Title: Homo sapiens PEX3 (Peroxisomal biogenesis factor 3) (entries 1 to 204 of 408)

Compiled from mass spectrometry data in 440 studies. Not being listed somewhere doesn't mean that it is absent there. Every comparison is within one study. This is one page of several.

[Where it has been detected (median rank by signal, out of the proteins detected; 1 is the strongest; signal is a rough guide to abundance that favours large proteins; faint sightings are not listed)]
MUTZ-3 cells — #940 of 4200 (1 study)
CHME3 cells — #1000 of 3800 (1 study)
IMR-90 cells — #1600 of 7500 (1 study)
skin — #1200 of 3700 (3 studies, 320 to 2300)
AML cells — #1600 of 6000 (3 studies, 530 to 4600)
liver spheroids — #1600 of 5900 (1 study)
cultured breast cell line — #1800 of 6900 (1 study)
A673 cells — #1800 of 6300 (1 study)
Caco-2 cells — #1700 of 5800 (2 studies, 1300 to 2200)
N/TERT-1 keratinocytes — #1900 of 6900 (1 study)
induced hepatocytes — #1800 of 5900 (1 study)
SCaBER cells — #1800 of 5400 (1 study)
NCI-H1975 cells — #2200 of 7900 (1 study)
KYSE-270 cells — #2300 of 8300 (1 study)
NUGC-4 cells — #1200 of 2300 (1 study)
SU.86.86 cells — #2400 of 7900 (1 study)
MKN45 cells — #1300 of 2400 (1 study)
intestinal organoid monolayers (Homo sapiens with microbial community) — #2200 of 6300 (1 study)
cervical squamous cell carcinoma cells — #2200 of 6300 (1 study)
SiHa cells (Homo sapiens with Human papillomavirus type 16) — #1700 of 3900 (1 study)
pheochromocytoma cells — #1700 of 3600 (1 study)
HEK293T cells (Homo sapiens with Severe acute respiratory syndrome coronavirus 2) — #2000 of 5200 (1 study)
AsPC-1 cells — #2300 of 6700 (1 study)
QH cells — #1700 of 3500 (1 study)
OV231 cells — #2400 of 7200 (1 study)
LNCaP AI cells — #2400 of 6700 (1 study)
low-grade serous ovarian cancer cells — #1700 of 3400 (1 study)
CD4+ CAR-T cells — #2100 of 5100 (1 study)
skin organoid epidermis — #2500 of 7100 (1 study)
granulosa cells — #2200 of 5700 (1 study)
NCI-H929 cells — #2700 of 8500 (1 study)
blastocyst — #2300 of 5800 (1 study)
A431 cells — #2700 of 8000 (2 studies, 2200 to 3100)
BLM cells — #2600 of 7700 (1 study)
head and neck squamous cell carcinoma tumor — #2900 of 9200 (1 study)
T47D cells — #2200 of 5200 (2 studies, 1900 to 2400)
sperm — #2400 of 6300 (2 studies, 2300 to 2500)
bone marrow mesenchymal stem cells — #2500 of 7100 (1 study)
giant cell tumor of bone cells — #2600 of 7000 (1 study)
iPSC-derived macrophages — #2900 of 9100 (1 study)
fibroblasts — #2700 of 7600 (1 study)
HFE145 cells — #1500 of 2400 (1 study)
PEO1 cells — #2500 of 6300 (1 study)
hepatocytes — #2100 of 4500 (5 studies, 1100 to 2400)
LX-2 cells — #2700 of 7300 (2 studies, 2000 to 3500)
TT cells — #2900 of 8100 (1 study)
proximal tubular epithelial cells — #2600 of 6400 (1 study)
H1299 cells — #2800 of 7500 (2 studies, 2000 to 3700)
osteoblasts — #2800 of 7100 (1 study)
adipocytes — #1800 of 3000 (1 study)
gastric cancer cell lines — #2900 of 7500 (1 study)
colon mucosa — #2400 of 4900 (1 study)
KM12 cells — #2900 of 6700 (1 study)
kidney tubular epithelial cells — #3400 of 9200 (1 study)
JJN-3 cells — #3300 of 8400 (1 study)
NCI-H660 cells — #3500 of 9500 (1 study)
LPS141 cells — #3200 of 8200 (1 study)
RH36 cells — #2300 of 4300 (1 study)
intestinal epithelial cell monolayers — #2600 of 5500 (1 study)
jejunal enteroids — #2900 of 6700 (1 study)
Huh7 cells (Homo sapiens with MERS coronavirus) — #3000 of 6900 (1 study)
HEK293 Flp-In cells — #3300 of 8400 (1 study)
MCF7 cells — #3200 of 7800 (10 studies, middle half 2500 to 4300)
bronchoalveolar lavage fluid — #2500 of 4600 (1 study)
osteosarcoma cells — #3100 of 7100 (1 study)
RD cells — #3200 of 7700 (2 studies, 3100 to 3400)
Calu-3 cells — #3200 of 7400 (2 studies, 2100 to 4300)
bladder cancer cell lines — #2600 of 4900 (1 study)
MOLT-4 cells — #2900 of 6100 (1 study)
PC-3 cells — #3200 of 7200 (4 studies, 2900 to 4400)
enteroids — #3000 of 6300 (1 study)
CD8+ CAR-T cells — #3000 of 6400 (1 study)
RC-K8 cells — #3300 of 7800 (1 study)
MIA PaCa-2 cells — #3000 of 6500 (6 studies, 1400 to 3800)
prostate cancer cells — #3400 of 8400 (2 studies, 3200 to 3700)
SK-MEL-147 cells — #3400 of 8000 (1 study)
CuFi-5 cells — #2300 of 3700 (1 study)
cultured cancer cells — #3400 of 8300 (1 study)
HSMM-C3 cells — #2400 of 4100 (1 study)
LS180 cells — #4000 of 11000 (1 study)
OV81.2 cells — #3200 of 7200 (1 study)
cultured adipocytes — #3000 of 6000 (1 study)
HepG2 cells — #3400 of 7700 (11 studies, middle half 3000 to 4300)
Ramos cells — #3100 of 6700 (2 studies, 2800 to 3500)
patient-derived tumoroids — #3200 of 6600 (1 study)
jejunal enterocytes — #3000 of 6200 (1 study)
organotypic epidermis — #3200 of 6700 (1 study)
1BR3-hTERT cells — #3300 of 7400 (1 study)
Jurkat cells — #3100 of 6500 (9 studies, middle half 2700 to 3600)
NB1 cells — #3600 of 8300 (2 studies, 3100 to 4000)
Kasumi-1 cells — #2600 of 4500 (2 studies, 1400 to 3800)
PSN1 cells — #3700 of 8900 (1 study)
MRC-5 cells — #3000 of 5900 (1 study)
MDA-MB-468 cells — #3700 of 8800 (2 studies, 3400 to 3900)
Huh7 cells — #3400 of 7400 (9 studies, middle half 3100 to 4300)
CD4+ T cells — #3500 of 7700 (2 studies, 2000 to 5000)
U-87 MG cells — #2900 of 5400 (2 studies, 1300 to 4600)
Huh7 cells (Homo sapiens with Severe acute respiratory syndrome coronavirus 2) — #3400 of 7600 (1 study)
liver — #2800 of 5100 (9 studies, middle half 2300 to 3200)
fibroblasts (Homo sapiens with human cytomegalovirus) — #3200 of 6600 (1 study)
N/TERT keratinocytes — #2700 of 4700 (1 study)
22Rv1 cells — #3300 of 6700 (3 studies, 2200 to 4400)
MCF10A cells — #3400 of 7200 (3 studies, 3300 to 4300)
testis — #3000 of 5700 (1 study)
Hs 578T cells — #3100 of 5800 (1 study)
KM12SM cells — #3300 of 6700 (1 study)
valve interstitial cells — #3500 of 7600 (1 study)
MRC-5 cells (Homo sapiens with Simian adenovirus Y25 with Severe acute respiratory syndrome coronavirus 2) — #3200 of 5900 (1 study)
OCI-Ly1 cells — #3700 of 7900 (1 study)
COR-L24 cells — #3800 of 8500 (1 study)
HMC3 cells — #3700 of 8100 (2 studies, 3100 to 4400)
MOLM-13 cells — #3600 of 7600 (2 studies, 3500 to 3700)
GAMG cells — #3400 of 6600 (1 study)
HT-1080 cells — #3800 of 8500 (2 studies, 3700 to 4000)
OVCAR-3 cells — #3900 of 8700 (2 studies, 2800 to 4900)
SK-MEL-239 cells — #2900 of 4700 (1 study)
SUM159PT cells — #3300 of 6400 (3 studies, 2900 to 3800)
THP-1 macrophages — #3300 of 6300 (2 studies, 2700 to 3900)
SW1990 cells — #3500 of 7000 (1 study)
A549 cells (Homo sapiens with Influenza A virus) — #3900 of 8800 (2 studies, 2800 to 5000)
T cells — #2700 of 4200 (2 studies, 2500 to 2900)
kidney — #3100 of 5400 (2 studies, 2800 to 3400)
HEK293T cells — #3500 of 7000 (18 studies, middle half 3000 to 4800)
HMy2.C1R cells — #3700 of 7700 (1 study)
pleura — #3200 of 5500 (1 study)
BE(2)-C cells — #3700 of 7400 (1 study)
RCC4 cells — #3400 of 6300 (1 study)
SW620 cells — #3500 of 6800 (3 studies, 3000 to 4000)
T24 cells — #3800 of 7700 (2 studies, 3100 to 4500)
HL-60 cells — #3200 of 5700 (3 studies, 3000 to 4100)
monocyte-derived macrophages — #3200 of 5500 (2 studies, 3000 to 3400)
HAP1 cells — #3600 of 7200 (6 studies, 3000 to 5000)
induced pluripotent stem cells — #3800 of 7900 (10 studies, middle half 3500 to 4300)
K029A cells — #3400 of 6300 (1 study)
LS174T cells — #3300 of 6000 (1 study)
SNU-C5 cells (Homo sapiens with Escherichia coli) — #4100 of 9100 (1 study)
293T cells (Homo sapiens with Severe acute respiratory syndrome coronavirus 2) — #3800 of 7600 (1 study)
U1 cells (Homo sapiens with Human immunodeficiency virus 1) — #3500 of 6400 (1 study)
iPSC-derived cardiomyocytes — #4000 of 8500 (2 studies, 3300 to 4700)
U2OS cells — #3600 of 6700 (11 studies, middle half 3300 to 4400)
SIG-M5 cells — #3300 of 5800 (1 study)
astrocytes — #3300 of 5600 (1 study)
MDA-MB-231 cells — #3500 of 6500 (12 studies, middle half 3000 to 4100)
GP2d cells — #3400 of 6200 (1 study)
skin fibroblasts — #3700 of 7300 (2 studies, 2600 to 4900)
iPSC-derived astrocytes — #3600 of 6800 (3 studies, 3500 to 4800)
NCI-H1568 cells — #3700 of 7200 (1 study)
293T cells — #3800 of 7600 (1 study)
colon organoids — #3800 of 7500 (1 study)
pancreatic cancer cells — #3100 of 5100 (2 studies, 2000 to 4300)
BT-549 cells — #3700 of 7200 (2 studies, 2400 to 5100)
hepatic stellate cells — #3500 of 6400 (1 study)
SEM cells — #4000 of 8100 (1 study)
SW480 cells — #4000 of 8200 (4 studies, 3700 to 4200)
PL-21 cells — #3300 of 5700 (1 study)
Panc-1 cells — #3900 of 7800 (3 studies, 3600 to 4600)
THP-1 macrophages (Homo sapiens with Vaccinia virus) — #3700 of 7200 (1 study)
WM239A cells — #3700 of 7200 (1 study)
H4 cells — #3200 of 5100 (1 study)
U-937 cells — #3400 of 5800 (5 studies, 1600 to 3900)
KM12C cells — #3700 of 6800 (1 study)
BT-20 cells — #4000 of 8100 (1 study)
LNCaP cells — #3600 of 6600 (3 studies, 3300 to 3800)
A375 cells — #3500 of 6100 (7 studies, 3100 to 5200)
peripheral blood AML blasts — #3300 of 5500 (1 study)
HCT116 cells — #3700 of 6700 (13 studies, middle half 3500 to 4700)
astrocytes (Homo sapiens with Human immunodeficiency virus 1 with Severe acute respiratory syndrome coronavirus 2) — #3400 of 5600 (1 study)
peripheral blood leukemia cells — #3400 of 5600 (2 studies, 3100 to 3700)
iPSC-derived astrocytes (Homo sapiens with JC polyomavirus) — #3900 of 7600 (1 study)
SW1463 cells — #4200 of 8600 (1 study)
MM6 cells — #3500 of 5900 (1 study)
K562 cells — #3900 of 7300 (9 studies, middle half 3200 to 4700)
renal proximal tubular epithelial cells — #3900 of 7500 (1 study)
ME-1 cells — #3400 of 5800 (1 study)
DLD-1 cells — #3700 of 6600 (5 studies, 2400 to 4700)
Huh7 cells (Homo sapiens with SARS coronavirus) — #3700 of 6500 (1 study)
iPSC-derived dopaminergic neurons — #4300 of 8800 (1 study)
memory T cells — #3400 of 5500 (1 study)
retinal pigment epithelium — #3900 of 7100 (1 study)
colorectal cancer organoids — #3600 of 6300 (2 studies, 3300 to 4000)
acute myeloid leukemia cells — #3000 of 4300 (1 study)
SNU-C5 cells — #4100 of 8000 (1 study)
renal proximal tubular epithelial cells (Homo sapiens with BK polyomavirus) — #4000 of 7500 (1 study)
astrocytes (Homo sapiens with Severe acute respiratory syndrome coronavirus 2) — #3400 of 5600 (1 study)
HCT-15 cells — #3400 of 5400 (1 study)
Huh7 xenograft tumor (Homo sapiens with Mus musculus) — #3100 of 4400 (1 study)
cancer cell lines — #3700 of 6600 (1 study)
embryonic stem cells — #4400 of 9000 (3 studies, 4100 to 4700)
SK-MEL-2 cells — #3800 of 6600 (1 study)
HFFF-TERT fibroblasts (Homo sapiens with human cytomegalovirus) — #3500 of 5800 (1 study)
MV4-11 cells — #3800 of 6700 (4 studies, 1500 to 4900)
Mono-Mac-6 cells — #3600 of 6000 (1 study)
A549 cells — #4100 of 7500 (9 studies, middle half 3300 to 4300)
bone marrow mesenchymal stromal cells — #3600 of 5800 (1 study)
EOL-1 cells — #3600 of 5900 (1 study)
HT-29 cells — #4500 of 9100 (3 studies, 4400 to 5000)
T-REx-293 cells — #4000 of 7100 (2 studies, 3500 to 4500)
Calu-3 cells (Homo sapiens with Severe acute respiratory syndrome coronavirus 2) — #4100 of 7400 (3 studies, 2300 to 4400)
H460 cells — #3800 of 6500 (1 study)
NB4 cells — #3300 of 4900 (2 studies, 2600 to 4100)
mesenchymal stem cells — #3900 of 6900 (2 studies, 3500 to 4400)
A375R cells — #3600 of 5600 (1 study)
endothelial colony forming cells — #4300 of 8300 (1 study)
Flp-In T-REx 293 cells — #4400 of 8300 (1 study)